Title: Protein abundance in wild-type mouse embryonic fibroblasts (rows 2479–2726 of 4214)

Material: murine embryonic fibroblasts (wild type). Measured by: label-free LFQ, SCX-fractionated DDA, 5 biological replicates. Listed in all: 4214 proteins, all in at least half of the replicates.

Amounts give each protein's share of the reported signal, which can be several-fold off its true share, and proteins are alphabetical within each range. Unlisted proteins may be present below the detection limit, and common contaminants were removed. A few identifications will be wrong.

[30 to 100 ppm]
- Abcd3 – ATP-binding cassette sub-family D member 3
- Afap1 – Actin filament-associated protein 1
- Agl – Glycogen debranching enzyme
- Agpat4 – 1-acyl-sn-glycerol-3-phosphate acyltransferase delta
- Akr1b10 – aldose reductase
- Araf – Serine/threonine-protein kinase A-Raf
- Ate1 – Arginyl-tRNA--protein transferase 1
- Atp9b – Probable phospholipid-transporting ATPase IIB
- Bud31 – Protein BUD31 homolog
- Ccdc25 – Coiled-coil domain-containing protein 25
- Ccn1 – CCN family member 1
- Ccs – Copper chaperone for superoxide dismutase
- Cd180 – CD180 antigen
- Cert1 – Ceramide transfer protein
- Cfap20 – Cilia- and flagella-associated protein 20
- Clip2 – CAP-Gly domain-containing linker protein 2
- Cog2 – Conserved oligomeric Golgi complex subunit 2
- Col4a1 – Collagen alpha-1(IV) chain
- Col6a3 – Collagen alpha-3(VI) chain
- Commd7 – COMM domain-containing protein 7
- Cpe – Carboxypeptidase E
- Cpq – Carboxypeptidase Q
- Cpt1a – Carnitine O-palmitoyltransferase 1, liver isoform
- Crocc – Rootletin
- Cryzl1 – Quinone oxidoreductase-like protein 1
- Dbt – Lipoamide acyltransferase component of branched-chain alpha-keto acid dehydrogenase complex, mitochondrial
- Dhfr – Dihydrofolate reductase
- Dhrs7 – Dehydrogenase/reductase SDR family member 7
- Dnajb1 – DnaJ homolog subfamily B member 1
- Dnajb6 – DnaJ homolog subfamily B member 6
- Dvl3 – Segment polarity protein dishevelled homolog DVL-3
- Epb41l1 – Band 4.1-like protein 1
- Erap1 – Endoplasmic reticulum aminopeptidase 1
- Eri3 – ERI1 exoribonuclease 3
- Exosc7 – Exosome complex exonuclease RRP42
- Fam107b – Protein FAM107B
- Fam114a2 – Protein FAM114A2
- Fam50a – Protein FAM50A
- Ftsj1 – tRNA (cytidine(32)/guanosine(34)-2'-O)-methyltransferase
- Gamt – Guanidinoacetate N-methyltransferase
- Glyr1 – Cytokine-like nuclear factor N-PAC
- Golt1b – Vesicle transport protein GOT1B
- Gstm5 – Glutathione S-transferase Mu 5
- Gtf2f1 – General transcription factor IIF subunit 1
- Hagh – Hydroxyacylglutathione hydrolase, mitochondrial
- Hbs1l – HBS1-like protein
- Hmgb3 – High mobility group protein B3
- Hnrnph3 – Heterogeneous nuclear ribonucleoprotein H3
- Hsdl2 – Hydroxysteroid dehydrogenase-like protein 2
- Htra2 – Serine protease HTRA2, mitochondrial
- Khdrbs3 – KH domain-containing, RNA-binding, signal transduction-associated protein 3
- Lamc1 – Laminin subunit gamma-1
- Lgalsl – Galectin-related protein
- Lyplal1 – Lysophospholipase-like protein 1
- Mbnl1 – Muscleblind-like protein 1
- Mcm6 – DNA replication licensing factor MCM6
- Minpp1 – Multiple inositol polyphosphate phosphatase 1
- Mospd2 – Motile sperm domain-containing protein 2
- Mrpl11 – Large ribosomal subunit protein uL11m
- Mrpl15 – Large ribosomal subunit protein uL15m
- Mrpl22 – Large ribosomal subunit protein uL22m
- Mrpl40 – Large ribosomal subunit protein mL40
- Mrps10 – Small ribosomal subunit protein uS10m
- Mrps17 – Small ribosomal subunit protein uS17m
- Mrps31 – Small ribosomal subunit protein mS31
- Mtch1 – Mitochondrial carrier homolog 1
- Mtrex – Exosome RNA helicase MTR4
- Mvd – Diphosphomevalonate decarboxylase
- Mylk – Myosin light chain kinase, smooth muscle
- Ndrg1 – Protein NDRG1
- Ndufa7 – NADH dehydrogenase [ubiquinone] 1 alpha subcomplex subunit 7
- Nif3l1 – NIF3-like protein 1
- Nup58 – Nucleoporin p58/p45
- Ogn – Mimecan
- Osbpl8 – Oxysterol-binding protein-related protein 8
- P4ha3 – Prolyl 4-hydroxylase subunit alpha-3
- Paat – ATPase PAAT
- Pcca – Propionyl-CoA carboxylase alpha chain, mitochondrial
- Pccb – Propionyl-CoA carboxylase beta chain, mitochondrial
- Peak1 – Inactive tyrosine-protein kinase PEAK1
- Phf5a – PHD finger-like domain-containing protein 5A
- Pkn1 – Serine/threonine-protein kinase N1
- Pkn2 – Serine/threonine-protein kinase N2
- Plcg1 – 1-phosphatidylinositol 4,5-bisphosphate phosphodiesterase gamma-1
- Plekhf1 – Pleckstrin homology domain-containing family F member 1
- Plin2 – Perilipin-2
- Polr2b – DNA-directed RNA polymerase II subunit RPB2
- Pop1 – Processing of precursor 1, ribonuclease P/MRP family, (S. cerevisiae)
- Ppm1a – Protein phosphatase 1A
- Ppp2r1b – Serine/threonine-protein phosphatase 2A 65 kDa regulatory subunit A beta isoform
- Ppp6r3 – Serine/threonine-protein phosphatase 6 regulatory subunit 3
- Preb – Guanine nucleotide-exchange factor SEC12
- Prorsd1 – Prolyl-tRNA synthetase associated domain-containing protein 1
- Prpsap2 – Phosphoribosyl pyrophosphate synthase-associated protein 2
- Pten – Phosphatidylinositol 3,4,5-trisphosphate 3-phosphatase and dual-specificity protein phosphatase PTEN
- Pter – N-acetyltaurine hydrolase
- Ptges2 – Prostaglandin E synthase 2
- Ptgis – Prostacyclin synthase
- Pym1 – Partner of Y14 and mago
- Q9CRC3 – UPF0235 protein C15orf40 homolog
- QNG1 – Queuosine 5'-phosphate N-glycosylase/hydrolase
- Rabgap1 – Rab GTPase-activating protein 1
- Raver1 – Ribonucleoprotein PTB-binding 1
- Rbm12 – RNA-binding protein 12
- Reep3 – Receptor expression-enhancing protein 3
- Rfc2 – Replication factor C subunit 2
- Rimoc1 – RAB7A-interacting MON1-CCZ1 complex subunit 1
- Rnf114 – E3 ubiquitin-protein ligase RNF114
- RO60 – RNA-binding protein Ro60
- Romo1 – Reactive oxygen species modulator 1
- Ror2 – Tyrosine-protein kinase transmembrane receptor ROR2
- Rraga/Rragb – Ras-related GTP-binding protein A
- Samd4a – Protein Smaug homolog 1
- Sec23b – Protein transport protein Sec23B
- Skic3 – Superkiller complex protein 3
- Slc25a20 – Mitochondrial carnitine/acylcarnitine carrier protein
- Smc2 – Structural maintenance of chromosomes protein 2
- Smtn – Smoothelin
- Snf8 – Vacuolar-sorting protein SNF8
- Spart – Spartin
- Spcs3 – Signal peptidase complex subunit 3
- Sptlc2 – Serine palmitoyltransferase 2
- Strip1 – Striatin-interacting protein 1
- Stxbp3 – Syntaxin-binding protein 3
- Tbcd – Tubulin-specific chaperone D
- Tfam – Transcription factor A, mitochondrial
- Tmem119 – Transmembrane protein 119
- Tom1 – Target of Myb1 membrane trafficking protein
- Trir – Telomerase RNA component interacting RNase
- Ube2g2 – Ubiquitin-conjugating enzyme E2 G2
- Ube4b – Ubiquitin conjugation factor E4 B
- Ufl1 – E3 UFM1-protein ligase 1
- Unc45a – Protein unc-45 homolog A
- Usp10 – Ubiquitin carboxyl-terminal hydrolase 10
- Vps25 – Vacuolar protein-sorting-associated protein 25
- Vps36 – Vacuolar protein-sorting-associated protein 36
- Wasl – Actin nucleation-promoting factor WASL
- Wdr77 – Methylosome protein WDR77
- Xpo5 – Exportin-5
- Xrcc5 – X-ray repair cross-complementing protein 5
- Xrn1 – 5'-3' exoribonuclease 1
- Zpr1 – Zinc finger protein ZPR1

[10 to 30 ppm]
- Abcf3 – ATP-binding cassette sub-family F member 3
- Acsl4 – Long-chain-fatty-acid--CoA ligase 4
- Afg3l2 – Mitochondrial inner membrane m-AAA protease component AFG3L2
- Aftph – Aftiphilin
- Agk – Acylglycerol kinase, mitochondrial
- Akap8 – A-kinase anchor protein 8
- Ascc2 – Activating signal cointegrator 1 complex subunit 2
- Bcas2 – Pre-mRNA-splicing factor SPF27
- Cavin3 – Caveolae-associated protein 3
- Chp1 – Calcineurin B homologous protein 1
- Cnot2 – CCR4-NOT transcription complex subunit 2
- Cog4 – Conserved oligomeric Golgi complex subunit 4
- Commd6 – COMM domain-containing protein 6
- Copg2 – Coatomer subunit gamma-2
- Cpne2 – Copine-2
- Cpox – Oxygen-dependent coproporphyrinogen-III oxidase, mitochondrial
- Cpsf2 – Cleavage and polyadenylation specificity factor subunit 2
- Cpsf3 – Cleavage and polyadenylation specificity factor subunit 3
- Cr1l – Complement component receptor 1-like protein
- Dcaf7 – DDB1- and CUL4-associated factor 7
- Dcxr – L-xylulose reductase
- Dis3 – Exosome complex exonuclease RRP44
- Dnajc7 – DnaJ homolog subfamily C member 7
- Dock1 – Dedicator of cytokinesis protein 1
- Dpf2 – Zinc finger protein ubi-d4
- Dvl2 – Segment polarity protein dishevelled homolog DVL-2
- Ech1 – Delta(3,5)-Delta(2,4)-dienoyl-CoA isomerase, mitochondrial
- Enpp5 – Ectonucleotide pyrophosphatase/phosphodiesterase family member 5
- F3 – Tissue factor
- Fam136a – Protein FAM136A
- Fermt3 – Fermitin family homolog 3
- Fkbp15 – FK506-binding protein 15
- Gabarapl2 – Gamma-aminobutyric acid receptor-associated protein-like 2
- Galns – N-acetylgalactosamine-6-sulfatase
- Gclc – Glutamate--cysteine ligase catalytic subunit
- Gclm – Glutamate--cysteine ligase regulatory subunit
- Ggps1 – Geranylgeranyl pyrophosphate synthase
- Gosr1 – Golgi SNAP receptor complex member 1
- Gstz1 – Maleylacetoacetate isomerase
- Gtpbp1 – GTP-binding protein 1
- Hip1 – Huntingtin-interacting protein 1
- Inppl1 – Phosphatidylinositol 3,4,5-trisphosphate 5-phosphatase 2
- Irf2bpl – Probable E3 ubiquitin-protein ligase IRF2BPL
- Kctd5 – BTB/POZ domain-containing protein KCTD5
- Kif1c – Kinesin-like protein KIF1C
- Klhdc4 – Kelch domain-containing protein 4
- Kyat3 – Kynurenine--oxoglutarate transaminase 3
- Lmo7 – LIM domain only 7
- Lrrc20 – Leucine-rich repeat-containing protein 20
- Ltn1 – E3 ubiquitin-protein ligase listerin
- Lztfl1 – Leucine zipper transcription factor-like protein 1
- Mccc2 – Methylcrotonoyl-CoA carboxylase beta chain, mitochondrial
- Mideas – Mitotic deacetylase associated SANT domain protein
- Mon2 – Protein MON2 homolog
- Mrps7 – Small ribosomal subunit protein uS7m
- Mrrf – Ribosome-recycling factor, mitochondrial
- Mtx1 – Metaxin-1
- Npc1 – NPC intracellular cholesterol transporter 1
- Nr3c1 – Glucocorticoid receptor
- Nup50 – Nuclear pore complex protein Nup50
- Ogfr – Opioid growth factor receptor
- Pcyt1a – Choline-phosphate cytidylyltransferase A
- Piezo1 – Piezo-type mechanosensitive ion channel component 1
- Pik3c2a – Phosphatidylinositol 4-phosphate 3-kinase C2 domain-containing subunit alpha
- Pnkp – Bifunctional polynucleotide phosphatase/kinase
- Ppih – Peptidyl-prolyl cis-trans isomerase H
- Prcp – Lysosomal Pro-X carboxypeptidase
- Prkg1 – cGMP-dependent protein kinase 1
- Ptbp3 – Polypyrimidine tract-binding protein 3
- Rabggtb – Geranylgeranyl transferase type-2 subunit beta
- Rbm22 – Pre-mRNA-splicing factor RBM22
- Rbm28 – RNA-binding protein 28
- Rbm7 – RNA-binding protein 7
- Rbpj – Recombining binding protein suppressor of hairless
- Rmdn1 – Regulator of microtubule dynamics protein 1
- Rnaseh2b – Ribonuclease H2 subunit B
- Rpa3 – Replication protein A 14 kDa subunit
- Rrs1 – Ribosome biogenesis regulatory protein homolog
- Sacs – Sacsin
- Sart1 – U4/U6.U5 tri-snRNP-associated protein 1
- Scarb1 – Scavenger receptor class B member 1
- Setd3 – Actin-histidine N-methyltransferase
- Sil1 – Nucleotide exchange factor SIL1
- Slk – STE20-like serine/threonine-protein kinase
- Smarce1 – SWI/SNF-related matrix-associated actin-dependent regulator of chromatin subfamily E member 1
- Srpk1 – SRSF protein kinase 1
- Strn – Striatin
- Strn4 – Striatin-4
- Stt3b – Dolichyl-diphosphooligosaccharide--protein glycosyltransferase subunit STT3B
- Surf6 – Surfeit locus protein 6
- Syne1 – Nesprin-1
- Taok3 – Serine/threonine-protein kinase TAO3
- Tex264 – Testis-expressed protein 264 homolog
- Thoc3 – THO complex subunit 3
- Timm8b – Mitochondrial import inner membrane translocase subunit Tim8 B
- Trmt2a – tRNA (uracil-5-)-methyltransferase homolog A
- Tsr1 – Pre-rRNA-processing protein TSR1 homolog
- Ubl7 – Ubiquitin-like protein 7
- Vamp7 – Vesicle-associated membrane protein 7
- Vps45 – Vacuolar protein sorting-associated protein 45
- Wdr36 – WD repeat domain 36
- Yme1l1 – ATP-dependent zinc metalloprotease YME1L1
- Zbtb8os – Protein archease
- Zdhhc20 – Palmitoyltransferase ZDHHC20
- Zfp36l2 – mRNA decay activator protein ZFP36L2
- Znrd2 – Protein ZNRD2